Uncharacterized protein (LPL), Equus caballus

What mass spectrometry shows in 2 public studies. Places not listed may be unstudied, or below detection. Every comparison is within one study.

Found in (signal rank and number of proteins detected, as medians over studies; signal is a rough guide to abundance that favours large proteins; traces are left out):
* seminal plasma; rank 140 of 550 (1 study)
* left ventricle; rank 2800 of 4500 (1 study)
* right ventricle; rank 3000 of 4600 (1 study)